== Effect of AKT inhibition on proteins secreted by TCR-restimulated mouse P14 cytotoxic T cells ==

In vitro expanded P14 cytotoxic T lymphocytes were restimulated through their T cell receptor with the gp33–41 peptide for 4 hours in serum-free medium with IL-2, either with vehicle or with AKT inhibitor 1/2. AKT (protein kinase B) is a major kinase downstream of PI3K, and the culture supernatants were compared by mass spectrometry.

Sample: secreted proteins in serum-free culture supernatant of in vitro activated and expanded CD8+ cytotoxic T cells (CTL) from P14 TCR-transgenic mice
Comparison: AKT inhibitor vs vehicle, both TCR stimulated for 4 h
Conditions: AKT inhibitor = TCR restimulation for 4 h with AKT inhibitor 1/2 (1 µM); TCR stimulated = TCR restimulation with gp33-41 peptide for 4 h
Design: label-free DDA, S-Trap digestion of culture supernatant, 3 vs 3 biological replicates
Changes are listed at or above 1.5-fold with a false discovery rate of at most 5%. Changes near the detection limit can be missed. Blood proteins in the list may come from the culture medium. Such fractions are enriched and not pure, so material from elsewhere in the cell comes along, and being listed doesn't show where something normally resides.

Of 1415 proteins compared, none was higher and 1 lower in “AKT inhibitor” than in “TCR stimulated”.

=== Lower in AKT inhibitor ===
Xcl1 – Lymphotactin [P47993]  52x

The chemokine XCL1 (lymphotactin) falls sharply in the presence of the AKT inhibitor. XCL1 is made by activated CD8+ T cells and attracts XCR1+ dendritic cells. This suggests AKT activity supports the amount of XCL1 in the supernatant, whether through its production or its release.